Sacs, Sacsin molecular chaperone, Rattus norvegicus

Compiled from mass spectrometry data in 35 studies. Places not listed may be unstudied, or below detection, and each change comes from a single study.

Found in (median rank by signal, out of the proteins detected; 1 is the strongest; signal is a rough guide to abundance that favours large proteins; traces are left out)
- frontal cortex	#510 of 5800 (2 studies, 310 to 710)
- spinal cord	#560 of 6700 (2 studies, 560 to 570)
- hippocampus	#1200 of 5600 (5 studies, 860 to 2100)
- nucleus accumbens	#1300 of 5900 (2 studies, 940 to 1700)
- right ventricle	#1600 of 5300 (1 study)
- left ventricle	#1600 of 5400 (1 study)
- cardiomyocytes	#1500 of 4000 (3 studies, 510 to 2000)
- heart	#2000 of 6500 (2 studies, 730 to 3300)
- cortical neurons	#1700 of 4700 (1 study)
- medial prefrontal cortex	#1700 of 4500 (1 study)
- trigeminal ganglion	#2000 of 4800 (1 study)
- cerebellar white matter	#2200 of 4900 (1 study)
- brain	#2000 of 3600 (4 studies, 960 to 4100)
- INS-1 cells	#2400 of 5000 (1 study)
- atrial cardiomyocytes	#2300 of 4400 (1 study)
- left atrium	#2800 of 5600 (1 study)
- cerebellum molecular layer	#2800 of 5100 (1 study)
- cerebral cortex	#2500 of 3900 (1 study)
- INS-1E cells	#4100 of 10000 (1 study)
- primitive heart tube	#3500 of 7100 (1 study)
- heart left ventricle	#2700 of 3900 (1 study)
- right atrium	#3200 of 5700 (1 study)
- neurointermediate lobe of pituitary	#3600 of 7000 (1 study)
- bone marrow mesenchymal stromal cells	#4500 of 7300 (1 study)

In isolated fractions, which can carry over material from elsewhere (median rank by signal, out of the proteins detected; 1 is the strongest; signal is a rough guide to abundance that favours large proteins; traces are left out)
- frontal cortex, synaptosomes	#310 of 6700 (1 study)
- cultured neuronal cells, culture medium	#380 of 2900 (1 study)
- L6 myoblasts, membranes	#620 of 6200 (1 study)

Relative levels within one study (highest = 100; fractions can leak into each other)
- right ventricle 100, left ventricle 96, left atrium 34, right atrium 20

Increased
- primary cells from DMBA-induced mammary tumours of female Wistar rats, expanded in culture; 3D spheroid culture vs 2D monolayer culture: 1.8x (n=5)

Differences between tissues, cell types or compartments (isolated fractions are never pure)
- Rattus norvegicus; cardiac fibroblasts vs cardiomyocytes: 3.7x lower (n=3)
- heart tissue of rats; left atrium vs left ventricle: 2.8x lower (n=3)
- heart tissue of rats; right atrium vs right ventricle: 4.9x lower (n=3)

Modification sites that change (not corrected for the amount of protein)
- S2521 phosphorylation (D4A1D3): differentiated rat L6 myotubes; thapsigargin vs untreated: 2.4x higher (n=4)
- S4274 phosphorylation (D4A1D3): differentiated rat L6 myotubes; hyperosmotic stress vs untreated: 3.5x higher (n=3)
- T4271 phosphorylation (D4A1D3): differentiated rat L6 myotubes; hyperosmotic stress vs untreated: 4.3x higher (n=3)